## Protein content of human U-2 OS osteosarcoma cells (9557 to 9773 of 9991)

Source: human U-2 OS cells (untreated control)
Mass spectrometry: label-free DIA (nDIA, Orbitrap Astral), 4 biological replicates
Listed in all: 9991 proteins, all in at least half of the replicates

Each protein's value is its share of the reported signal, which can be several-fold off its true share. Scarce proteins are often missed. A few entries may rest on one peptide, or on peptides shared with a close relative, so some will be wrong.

9557. ZNF395, Zinc finger protein 395; 1.3 ppm
9558. TMEM184B, Transmembrane protein 184B; 1.3 ppm
9559. JAG1, Protein jagged-1; 1.3 ppm
9560. MSANTD3, Myb/SANT-like DNA-binding domain-containing protein 3; 1.3 ppm
9561. GLI1, Zinc finger protein GLI1; 1.3 ppm
9562. TMEM260, Protein O-mannosyl-transferase TMEM260; 1.3 ppm
9563. NAP1L3, Nucleosome assembly protein 1-like 3; 1.3 ppm
9564. THAP1, THAP domain-containing protein 1; 1.3 ppm
9565. SCN2B, Sodium channel regulatory subunit beta-2; 1.3 ppm
9566. ZKSCAN3, Zinc finger protein with KRAB and SCAN domains 3; 1.3 ppm
9567. LRRC32, Transforming growth factor beta activator LRRC32; 1.3 ppm, seen in 3 of 4
9568. PRRT3, Proline-rich transmembrane protein 3; 1.3 ppm
9569. AXIN1, Axin-1; 1.3 ppm
9570. PRICKLE2, Prickle-like protein 2; 1.3 ppm
9571. ZSWIM9, Uncharacterized protein ZSWIM9; 1.3 ppm
9572. ZBTB45, Zinc finger and BTB domain-containing protein 45; 1.3 ppm
9573. UVSSA, UV-stimulated scaffold protein A; 1.3 ppm
9574. RHOBTB1, Rho-related BTB domain-containing protein 1; 1.3 ppm
9575. STRADB, STE20-related kinase adapter protein beta; 1.3 ppm
9576. ZNF669, Zinc finger protein 669; 1.3 ppm
9577. FBXO41, F-box only protein 41; 1.3 ppm
9578. DZIP1L, Cilium assembly protein DZIP1L; 1.3 ppm
9579. ADAMTSL3, ADAMTS-like protein 3; 1.3 ppm
9580. FLG2, Filaggrin-2; 1.3 ppm, seen in 3 of 4
9581. MKRN3, E3 ubiquitin-protein ligase makorin-3; 1.3 ppm
9582. CLEC2B, C-type lectin domain family 2 member B; 1.3 ppm
9583. HECTD2, Probable E3 ubiquitin-protein ligase HECTD2; 1.3 ppm
9584. PACSIN1, Protein kinase C and casein kinase substrate in neurons protein 1; 1.3 ppm
9585. CPLANE1, Ciliogenesis and planar polarity effector 1; 1.3 ppm, seen in 3 of 4
9586. E4F1, Transcription factor E4F1; 1.3 ppm
9587. SYN2, Synapsin-2; 1.3 ppm
9588. GADD45B, Growth arrest and DNA damage-inducible protein GADD45 beta; 1.2 ppm
9589. TRAF3IP2, E3 ubiquitin ligase TRAF3IP2; 1.2 ppm
9590. ZNF780A, Zinc finger protein 780A; 1.2 ppm
9591. RARA, Retinoic acid receptor alpha; 1.2 ppm
9592. HSD17B3, 17-beta-hydroxysteroid dehydrogenase type 3; 1.2 ppm
9593. KIAA1549L, UPF0606 protein KIAA1549L; 1.2 ppm
9594. SOX17, Transcription factor SOX-17; 1.2 ppm
9595. FAM89B, Leucine repeat adapter protein 25; 1.2 ppm
9596. TMEM47, Transmembrane protein 47; 1.2 ppm
9597. FBXW7, F-box/WD repeat-containing protein 7; 1.2 ppm
9598. BEND7, BEN domain-containing protein 7; 1.2 ppm
9599. TMCC2, Transmembrane and coiled-coil domains protein 2; 1.2 ppm
9600. CBARP, Voltage-dependent calcium channel beta subunit-associated regulatory protein; 1.2 ppm
9601. SLC25A42, Mitochondrial coenzyme A transporter SLC25A42; 1.2 ppm
9602. HOXD8, Homeobox protein Hox-D8; 1.2 ppm, seen in 3 of 4
9603. DAGLA, Diacylglycerol lipase-alpha; 1.2 ppm
9604. ST6GALNAC4, Alpha-N-acetyl-neuraminyl-2,3-beta-galactosyl-1,3-N-acetyl-galactosaminide alpha-2,6-sialyltransferase; 1.2 ppm
9605. TMEM69, Transmembrane protein 69; 1.2 ppm
9606. TESK1, Dual specificity testis-specific protein kinase 1; 1.2 ppm
9607. FAM193B, Protein FAM193B; 1.2 ppm
9608. RBM18, Probable RNA-binding protein 18; 1.2 ppm, seen in 2 of 4
9609. PCNX1, Pecanex-like protein 1; 1.2 ppm
9610. CCNE2, G1/S-specific cyclin-E2; 1.2 ppm
9611. IL13RA1, Interleukin-13 receptor subunit alpha-1; 1.2 ppm
9612. ZNF3, Zinc finger protein 3; 1.2 ppm
9613. EEIG1, Early estrogen-induced gene 1 protein; 1.2 ppm
9614. KRT222, Keratin-like protein KRT222; 1.2 ppm
9615. FOXD2, Forkhead box protein D2; 1.2 ppm
9616. CNTN4, Contactin-4; 1.2 ppm
9617. IKBKE, Inhibitor of nuclear factor kappa-B kinase subunit epsilon; 1.2 ppm, seen in 3 of 4
9618. ASPHD1, Aspartate beta-hydroxylase domain-containing protein 1; 1.2 ppm
9619. CYP27C1, Cytochrome P450 27C1; 1.2 ppm
9620. CLVS2, Clavesin-2; 1.2 ppm, seen in 3 of 4
9621. TSPAN10, Tetraspanin-10; 1.2 ppm, seen in 3 of 4
9622. MLLT6, Protein AF-17; 1.2 ppm
9623. IPMK, Inositol polyphosphate multikinase; 1.2 ppm
9624. MFSD14A, Hippocampus abundant transcript 1 protein; 1.2 ppm
9625. FOXO3B, Forkhead box protein O3B; 1.2 ppm
9626. PLEKHH1, Pleckstrin homology domain-containing family H member 1; 1.2 ppm, seen in 3 of 4
9627. SPATA13, Spermatogenesis-associated protein 13; 1.2 ppm
9628. ZNF761, Zinc finger protein 761; 1.2 ppm
9629. FLVCR2, Choline/ethanolamine transporter FLVCR2; 1.2 ppm
9630. PDE4A, 3',5'-cyclic-AMP phosphodiesterase 4A; 1.2 ppm
9631. POTEI, POTE ankyrin domain family member I; 1.2 ppm
9632. ZMAT3, Zinc finger matrin-type protein 3; 1.2 ppm
9633. CEP68, Centrosomal protein of 68 kDa; 1.2 ppm
9634. VAMP1, Vesicle-associated membrane protein 1; 1.2 ppm
9635. HILPDA, Hypoxia-inducible lipid droplet-associated protein; 1.2 ppm
9636. CACNB1, Voltage-dependent L-type calcium channel subunit beta-1; 1.1 ppm
9637. RAD52, DNA repair protein RAD52 homolog; 1.1 ppm
9638. TLCD2, TLC domain-containing protein 2; 1.1 ppm
9639. BCL11A, BCL11 transcription factor A; 1.1 ppm
9640. PWWP3B, PWWP domain-containing DNA repair factor 3B; 1.1 ppm
9641. MAB21L4, Protein mab-21-like 4; 1.1 ppm
9642. PWWP2B, PWWP domain-containing protein 2B; 1.1 ppm, seen in 3 of 4
9643. ABCB9, ABC-type oligopeptide transporter ABCB9; 1.1 ppm
9644. MFSD3, Major facilitator superfamily domain-containing protein 3; 1.1 ppm
9645. GAREM2, GRB2-associated and regulator of MAPK protein 2; 1.1 ppm
9646. DBP, D site-binding protein; 1.1 ppm
9647. ADAM23, Disintegrin and metalloproteinase domain-containing protein 23; 1.1 ppm
9648. IL27RA, Interleukin-27 receptor subunit alpha; 1.1 ppm
9649. RNF111, E3 ubiquitin-protein ligase Arkadia; 1.1 ppm
9650. ALG12, Dol-P-Man:Man(7)GlcNAc(2)-PP-Dol alpha-1,6-mannosyltransferase; 1.1 ppm
9651. EOLA1, Protein EOLA1; 1.1 ppm
9652. TPCN2, Two pore channel protein 2; 1.1 ppm
9653. SLC16A10, Monocarboxylate transporter 10; 1.1 ppm
9654. RBFOX3, RNA binding protein fox-1 homolog 3; 1.1 ppm, seen in 2 of 4
9655. POTEF, POTE ankyrin domain family member F; 1.1 ppm
9656. ZBTB3, Zinc finger and BTB domain-containing protein 3; 1.1 ppm
9657. XAGE2, X antigen family member 2; 1.1 ppm
9658. UBXN11, UBX domain-containing protein 11; 1.1 ppm
9659. ZRSR2, U2 small nuclear ribonucleoprotein auxiliary factor 35 kDa subunit-related protein 2; 1.1 ppm
9660. DPF1, Zinc finger protein neuro-d4; 1.1 ppm
9661. MFSD14B, Hippocampus abundant transcript-like protein 1; 1.1 ppm
9662. ANO8, Anoctamin-8; 1.1 ppm
9663. NIPA2, Magnesium transporter NIPA2; 1.1 ppm
9664. ADGRB2, Adhesion G protein-coupled receptor B2; 1.1 ppm
9665. HDAC10, Polyamine deacetylase HDAC10; 1.1 ppm
9666. C4orf46, Renal cancer differentiation gene 1 protein; 1.1 ppm
9667. ZNF284, Zinc finger protein 284; 1.1 ppm
9668. GUCD1, Protein GUCD1; 1.1 ppm
9669. ZNF142, Zinc finger protein 142; 1.1 ppm, seen in 3 of 4
9670. TFDP2, Transcription factor Dp-2; 1.1 ppm
9671. CGB1/CGB3/CGB7/…, Choriogonadotropin subunit beta variant 1; 1.1 ppm
9672. C1orf74, UPF0739 protein C1orf74; 1.1 ppm
9673. ZNF770, Zinc finger protein 770; 1.1 ppm
9674. TMEM143, Transmembrane protein 143; 1.1 ppm, seen in 3 of 4
9675. PSTK, L-seryl-tRNA(Sec) kinase; 1.1 ppm
9676. TICAM1, TIR domain-containing adapter molecule 1; 1.1 ppm
9677. HEMK1, MTRF1L release factor glutamine methyltransferase; 1.1 ppm, seen in 3 of 4
9678. GPR155, Lysosomal cholesterol signaling protein; 1.1 ppm
9679. RUBCN, Run domain Beclin-1-interacting and cysteine-rich domain-containing protein; 1.1 ppm
9680. DCLRE1C, Protein artemis; 1.1 ppm
9681. F2R, Proteinase-activated receptor 1; 1.1 ppm
9682. KICS2, KICSTOR subunit 2; 1 ppm
9683. EPB41L4A, Band 4.1-like protein 4A; 1 ppm
9684. DENND1B, DENN domain-containing protein 1B; 1 ppm
9685. TMOD2, Tropomodulin-2; 1 ppm
9686. CEP104, Centrosomal protein of 104 kDa; 1 ppm
9687. AHI1, Jouberin; 1 ppm
9688. PLK4, Serine/threonine-protein kinase PLK4; 1 ppm
9689. MTHFD2L, Bifunctional methylenetetrahydrofolate dehydrogenase/cyclohydrolase 2, mitochondrial; 1 ppm
9690. GSTM2, Glutathione S-transferase Mu 2; 1 ppm, seen in 3 of 4
9691. CTTNBP2, Cortactin-binding protein 2; 1 ppm
9692. NKAIN3, Sodium/potassium-transporting ATPase subunit beta-1-interacting protein 3; 1 ppm, seen in 2 of 4
9693. PPM1E, Protein phosphatase 1E; 1 ppm
9694. TTLL5, Tubulin polyglutamylase TTLL5; 1 ppm
9695. RAB11FIP3, Rab11 family-interacting protein 3; 1 ppm
9696. ELOVL6, Very long chain fatty acid elongase 6; 1 ppm
9697. LZTS3, Leucine zipper putative tumor suppressor 3; 1 ppm
9698. USP53, Ubiquitin carboxyl-terminal hydrolase 53; 1 ppm
9699. TOX2, TOX high mobility group box family member 2; 1 ppm
9700. SLC35C2, Solute carrier family 35 member C2; 1 ppm
9701. RBM48, RNA-binding protein 48; 1 ppm
9702. RNF26, E3 ubiquitin-protein ligase RNF26; 1 ppm
9703. NOS1AP, Carboxyl-terminal PDZ ligand of neuronal nitric oxide synthase protein; 1 ppm
9704. IFI44, Interferon-induced protein 44; 1 ppm
9705. SYT17, Synaptotagmin-17; 1 ppm
9706. PCDHB12, Protocadherin beta-12; 1 ppm
9707. H1-6, Histone H1t; 0.98 ppm
9708. LLGL2, LLGL scribble cell polarity complex component 2; 0.98 ppm, seen in 3 of 4
9709. KIAA1210, Acrosomal protein KIAA1210; 0.98 ppm
9710. LRP4, Low-density lipoprotein receptor-related protein 4; 0.98 ppm
9711. TRIM8, E3 ubiquitin-protein ligase TRIM8; 0.98 ppm
9712. RPS6KA6, Ribosomal protein S6 kinase alpha-6; 0.97 ppm
9713. PTPDC1, Protein tyrosine phosphatase domain-containing protein 1; 0.97 ppm
9714. CAMK2N1, Calcium/calmodulin-dependent protein kinase II inhibitor 1; 0.97 ppm
9715. MOSPD3, Motile sperm domain-containing protein 3; 0.97 ppm
9716. NPHP4, Nephrocystin-4; 0.97 ppm, seen in 3 of 4
9717. MYNN, Myoneurin; 0.96 ppm
9718. B3GNT3, N-acetyllactosaminide beta-1,3-N-acetylglucosaminyltransferase 3; 0.96 ppm
9719. ZNF202, Zinc finger protein 202; 0.96 ppm
9720. ATPSCKMT, ATP synthase subunit C lysine N-methyltransferase; 0.96 ppm
9721. SLC26A11, Sodium-independent sulfate anion transporter; 0.95 ppm
9722. NXPE3, NXPE family member 3; 0.95 ppm
9723. SBSN, Suprabasin; 0.94 ppm
9724. ZSCAN2, Zinc finger and SCAN domain-containing protein 2; 0.94 ppm
9725. MARCHF7, E3 ubiquitin-protein ligase MARCHF7; 0.93 ppm
9726. C3AR1, C3a anaphylatoxin chemotactic receptor; 0.93 ppm
9727. STK36, Serine/threonine-protein kinase 36; 0.92 ppm
9728. ZFP90, Zinc finger protein 90 homolog; 0.92 ppm
9729. DCHS2, Protocadherin-23; 0.92 ppm
9730. MDGA2, MAM domain-containing glycosylphosphatidylinositol anchor protein 2; 0.92 ppm
9731. SH2B2, SH2B adapter protein 2; 0.92 ppm, seen in 3 of 4
9732. BMP7, Bone morphogenetic protein 7; 0.91 ppm, seen in 3 of 4
9733. BTN3A2, Butyrophilin subfamily 3 member A2; 0.91 ppm, seen in 3 of 4
9734. ASIC1, Acid-sensing ion channel 1; 0.9 ppm
9735. LAT, Linker for activation of T-cells family member 1; 0.9 ppm, seen in 3 of 4
9736. LMO4, LIM domain transcription factor LMO4; 0.9 ppm
9737. TNFRSF11B, Tumor necrosis factor receptor superfamily member 11B; 0.9 ppm
9738. TMEM9B, Transmembrane protein 9B; 0.9 ppm
9739. SYDE2, Rho GTPase-activating protein SYDE2; 0.9 ppm
9740. RNF19B, E3 ubiquitin-protein ligase RNF19B; 0.89 ppm, seen in 3 of 4
9741. C1orf159, Uncharacterized protein C1orf159; 0.89 ppm
9742. UBOX5, RING finger protein 37; 0.89 ppm
9743. LRFN4, Leucine-rich repeat and fibronectin type-III domain-containing protein 4; 0.88 ppm, seen in 2 of 4
9744. ZEB2, Zinc finger E-box-binding homeobox 2; 0.88 ppm
9745. NDFIP1, NEDD4 family-interacting protein 1; 0.88 ppm
9746. TMEM53, Transmembrane protein 53; 0.88 ppm
9747. EPHA5, Ephrin type-A receptor 5; 0.88 ppm
9748. ZNF845, Zinc finger protein 845; 0.88 ppm
9749. ZNF19, Zinc finger protein 19; 0.87 ppm
9750. KCNQ5, Potassium voltage-gated channel subfamily KQT member 5; 0.87 ppm
9751. PLEKHH2, Pleckstrin homology domain-containing family H member 2; 0.87 ppm
9752. GAREM1, GRB2-associated and regulator of MAPK protein 1; 0.86 ppm
9753. PCDHB10, Protocadherin beta-10; 0.86 ppm
9754. KDM4F, Probable lysine-specific demethylase 4F; 0.86 ppm
9755. N4BP2L2, NEDD4-binding protein 2-like 2; 0.86 ppm
9756. SLC25A51, Mitochondrial nicotinamide adenine dinucleotide transporter SLC25A51; 0.86 ppm
9757. SYPL2, Synaptophysin-like protein 2; 0.86 ppm
9758. ATG16L2, Protein Atg16l2; 0.86 ppm, seen in 2 of 4
9759. ZRANB3, DNA annealing helicase and endonuclease ZRANB3; 0.85 ppm
9760. ZNF496, Zinc finger protein 496; 0.85 ppm
9761. ZSCAN25, Zinc finger and SCAN domain-containing protein 25; 0.85 ppm
9762. E2F7, Transcription factor E2F7; 0.85 ppm
9763. S1PR2, Sphingosine 1-phosphate receptor 2; 0.85 ppm
9764. NKX2-5, Homeobox protein Nkx-2.5; 0.85 ppm
9765. RNPEPL1, Aminopeptidase RNPEPL1; 0.84 ppm
9766. RASEF, Ras and EF-hand domain-containing protein; 0.84 ppm
9767. ZNF268, Zinc finger protein 268; 0.84 ppm
9768. NUPR1, Nuclear protein 1; 0.84 ppm
9769. NEIL1, Endonuclease 8-like 1; 0.84 ppm
9770. TRMT2B, tRNA (uracil-5-)-methyltransferase homolog B; 0.84 ppm
9771. COPS9, COP9 signalosome complex subunit 9; 0.84 ppm
9772. ATP2A3, Sarcoplasmic/endoplasmic reticulum calcium ATPase 3; 0.84 ppm
9773. REEP1, Receptor expression-enhancing protein 1; 0.84 ppm